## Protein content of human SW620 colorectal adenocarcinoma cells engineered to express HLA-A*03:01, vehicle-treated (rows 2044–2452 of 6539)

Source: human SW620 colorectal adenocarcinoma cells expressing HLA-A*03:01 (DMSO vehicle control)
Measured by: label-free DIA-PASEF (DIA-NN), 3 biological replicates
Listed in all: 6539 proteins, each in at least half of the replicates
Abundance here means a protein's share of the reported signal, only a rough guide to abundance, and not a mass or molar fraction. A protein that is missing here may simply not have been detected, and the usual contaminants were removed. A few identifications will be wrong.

Rank	Gene name	Share (ppm)
2044	RRP1	74
2045	DNAJC12	74
2046	MESD	74
2047	MAGED2	74
2048	EIF1AD	74
2049	POLR2H	74
2050	UFL1	74
2051	LMAN1	74
2052	ELMO2	74
2053	PRCP	74
2054	MT-CO1	74
2055	MCAT	74
2056	CHAMP1	74
2057	WASHC4	74
2058	LAMTOR3	74
2059	COPS8	74
2060	NPLOC4	74
2061	CPSF4	73
2062	POM121	73
2063	PRKRA	73
2064	CHMP4A	73
2065	TPD52L1	73
2066	FLOT2	73
2067	LUC7L	73
2068	SNX17	73
2069	SCCPDH	73
2070	SRPK1	73
2071	ZNF638	73
2072	PTCD3	73
2073	PPIE	73
2074	CLPTM1L	73
2075	GOLPH3	73
2076	SEC23B	73
2077	PSME3IP1	73
2078	MLH1	72
2079	HMOX2	72
2080	POFUT1	72
2081	LANCL1	72
2082	MT-ND1	72
2083	NOC4L	72
2084	NDUFA7	72
2085	FLII	72
2086	FKBP10	72
2087	ARL2	72
2088	NOP14	72
2089	RELA	72
2090	GRWD1	72
2091	FTH1	72
2092	PARVA	72
2093	PDS5B	72
2094	RAVER1	72
2095	MYCBP2	72
2096	NOP16	72
2097	THOC6	72
2098	GALE	72
2099	REPS1	72
2100	CPT2	72
2101	DNAAF5	72
2102	CTCF	72
2103	STAP2	72
2104	COMT	72
2105	FAM120A	72
2106	EXOSC7	71
2107	UBQLN2	71
2108	ESRP1	71
2109	NAXE	71
2110	AFG3L2	71
2111	IWS1	71
2112	VAMP3	71
2113	CZIB	71
2114	PGM3	71
2115	HTATIP2	71
2116	GMPPA	71
2117	TNPO3	71
2118	JUP	71
2119	PLD3	71
2120	NUP153	71
2121	CDCP1	71
2122	NARS2	71
2123	RANBP3	71
2124	PMM2	71
2125	SFXN3	71
2126	ATP5MJ	71
2127	RAP1B	71
2128	DHX36	71
2129	MZT2B	71
2130	PSAP	71
2131	MCMBP	71
2132	NT5DC1	71
2133	LSS	71
2134	ADD3	71
2135	RNPEP	71
2136	SMARCB1	71
2137	TFB1M	71
2138	PHLDA1	71
2139	DHODH	71
2140	CEBPZ	71
2141	PPP1R2	71
2142	PDLIM5	70
2143	CLIC4	70
2144	NHLRC2	70
2145	FOCAD	70
2146	MRPS5	70
2147	BUD23	70
2148	EPB41	70
2149	CDKN2AIP	70
2150	LAMTOR4	70
2151	UTP14A	70
2152	GAA	70
2153	PIH1D1	70
2154	RAD21	70
2155	CEPT1	70
2156	ME1	70
2157	RPF1	70
2158	OSBPL3	70
2159	RNASEH2A	70
2160	LAMTOR1	70
2161	COX20	70
2162	MTX1	69
2163	TIGAR	69
2164	TRRAP	69
2165	GNL1	69
2166	CKAP4	69
2167	MAP2K2	69
2168	PPIG	69
2169	NDUFS4	69
2170	NTMT1	69
2171	TRNT1	69
2172	ARFGAP1	69
2173	PRMT3	69
2174	CISD2	69
2175	F11R	69
2176	GNL3L	69
2177	CDC16	69
2178	RIF1	69
2179	NUP62	69
2180	DDX28	69
2181	AP3M1	69
2182	NCBP3	69
2183	PPP4C	69
2184	NUP43	69
2185	RIC8A	69
2186	SCAMP3	69
2187	GOLIM4	69
2188	RTKN	69
2189	EXOSC1	69
2190	BUD31	68
2191	CHD1	68
2192	LRRFIP1	68
2193	PLRG1	68
2194	MRPL9	68
2195	SLC25A19	68
2196	MRPL10	68
2197	GLYR1	68
2198	GPX1	68
2199	ILKAP	68
2200	NCLN	68
2201	GMPPB	68
2202	ABHD16A	68
2203	SYPL1	68
2204	DERA	68
2205	PDXK	68
2206	VAC14	68
2207	SYAP1	68
2208	ERMP1	68
2209	VAMP8	68
2210	CHMP1A	68
2211	PFKFB3	68
2212	DSG2	68
2213	SPAG7	68
2214	IGF2R	68
2215	PTGR2	68
2216	CRNKL1	68
2217	POLD2	68
2218	NOC3L	68
2219	POLA2	67
2220	CUL3	67
2221	RBM22	67
2222	ATP2B1	67
2223	IGF2BP2	67
2224	EMC1	67
2225	EXOSC5	67
2226	TMEM214	67
2227	UBTF	67
2228	GNB2	67
2229	DCTD	67
2230	SNRPF	67
2231	MRPL57	67
2232	VPS50	67
2233	CD2BP2	67
2234	SYMPK	67
2235	AAMP	67
2236	RRAS2	67
2237	SRPRA	67
2238	ASAH1	67
2239	TBC1D23	67
2240	TMEM230	67
2241	STX7	67
2242	FOXK1	66
2243	KIF2C	66
2244	UQCRB	66
2245	GBF1	66
2246	AGAP3	66
2247	DHRS4	66
2248	ZNF622	66
2249	NMNAT3	66
2250	CIAO1	66
2251	TRAF3IP1	66
2252	YY1	66
2253	L2HGDH	66
2254	SPATS2L	66
2255	MRPL16	66
2256	PTK7	66
2257	RASA1	66
2258	DDX11	66
2259	PELP1	66
2260	CBL	66
2261	MRPS31	66
2262	GNA11	66
2263	TMED7	66
2264	RNF2	65
2265	LARP4B	65
2266	MRPL55	65
2267	SOX2	65
2268	LPCAT3	65
2269	GBE1	65
2270	NUP54	65
2271	ASF1A	65
2272	RABEPK	65
2273	PPIL4	65
2274	ATRIP	65
2275	CUL4B	65
2276	DCTPP1	65
2277	PITHD1	65
2278	FAR1	65
2279	NAXD	65
2280	CFAP298	65
2281	ETHE1	65
2282	LSM14B	65
2283	PRRC2C	65
2284	USP19	65
2285	CLASP1	65
2286	NT5C	65
2287	UTP6	65
2288	MAIP1	65
2289	CRIPT	65
2290	PCYT2	65
2291	TSEN2	65
2292	DDX10	65
2293	FIBP	65
2294	SEPTIN8	65
2295	CD81	65
2296	NDUFB7	64
2297	CHDH	64
2298	NOP10	64
2299	CHMP4C	64
2300	TM9SF4	64
2301	AK4	64
2302	UBE2G1	64
2303	NUP35	64
2304	MRPL34	64
2305	PPP1R8	64
2306	RBM28	64
2307	NDUFA12	64
2308	TRIP12	64
2309	ARL6IP5	64
2310	AP3D1	64
2311	UBE2Q1	64
2312	CUTA	64
2313	TXLNG	64
2314	SUPV3L1	64
2315	ADPRS	64
2316	SEC61G	64
2317	DBI	64
2318	NIT2	64
2319	MRPS24	64
2320	CUL2	64
2321	COX6B1	64
2322	PTGES2	64
2323	ADAM10	64
2324	MFAP1	64
2325	SEC13	64
2326	CWC15	63
2327	CHMP2A	63
2328	SH3GL1	63
2329	SELENOH	63
2330	EZH2	63
2331	SEC23A	63
2332	CLPP	63
2333	LMCD1	63
2334	HPCAL1	63
2335	RBM4	63
2336	CSRP2	63
2337	NMD3	63
2338	POLR2A	63
2339	DDX49	63
2340	EIF2B4	63
2341	RPP30	63
2342	FAM136A	63
2343	ELP1	63
2344	GLA	63
2345	RPAP3	63
2346	LCLAT1	63
2347	EMC6	63
2348	KDELR1	63
2349	WBP4	63
2350	TM9SF3	63
2351	ZNF512	63
2352	ARMC10	63
2353	CARNMT1	62
2354	CMBL	62
2355	THUMPD1	62
2356	C11orf68	62
2357	RTCA	62
2358	VTA1	62
2359	MRPL23	62
2360	STUB1	62
2361	MED16	62
2362	STK38L	62
2363	PITPNA	62
2364	CTR9	62
2365	TIPRL	62
2366	SDCBP	62
2367	LAMB1	62
2368	WDR44	62
2369	NUDT1	62
2370	TOLLIP	62
2371	POF1B	62
2372	NDUFAF4	62
2373	NUP133	62
2374	PKP2	62
2375	UBXN7	62
2376	DNPEP	62
2377	PAAF1	61
2378	MPHOSPH10	61
2379	SARG	61
2380	AAR2	61
2381	KDM1B	61
2382	COPS7B	61
2383	MAPK3	61
2384	XPNPEP1	61
2385	FTO	61
2386	GNB1L	61
2387	MRRF	61
2388	CENPB	61
2389	SRP19	61
2390	PAPOLA	61
2391	GRPEL2	61
2392	MRPL24	61
2393	CCDC25	61
2394	ACADSB	61
2395	EPS8L2	61
2396	TTYH3	61
2397	NSD3	61
2398	NUDCD2	61
2399	MYO1E	61
2400	PNPO	61
2401	AKAP8	61
2402	ARHGAP18	61
2403	ALDH3A2	61
2404	EPHX1	61
2405	MRPS35	61
2406	ZC3H11A	61
2407	SYNJ2BP	61
2408	KIF1B	61
2409	PPP1R12A	60
2410	MRPL49	60
2411	AMPD2	60
2412	CD46	60
2413	ACYP1	60
2414	RPE	60
2415	NUBP1	60
2416	NIPSNAP3A	60
2417	ARAF	60
2418	MEPCE	60
2419	UNC45A	60
2420	AGL	60
2421	LPCAT1	60
2422	CSTF1	60
2423	TMEM126A	60
2424	AARSD1	60
2425	PPFIBP1	60
2426	SAP30BP	60
2427	ATRX	60
2428	ESF1	60
2429	NIF3L1	60
2430	BAIAP2	60
2431	MRPL48	60
2432	RP2	60
2433	UBLCP1	60
2434	DDX51	60
2435	SH3KBP1	60
2436	SYT1	60
2437	BTF3L4	60
2438	ACOX1	60
2439	JAGN1	60
2440	FYN	60
2441	KGD4	60
2442	CCDC12	60
2443	SHOC2	59
2444	DCAF7	59
2445	PTPN12	59
2446	ELP3	59
2447	SLX9	59
2448	ABT1	59
2449	STIM1	59
2450	H2AC11/H2AC20/H2AC18/…	59
2451	IFITM2	59
2452	SQOR	59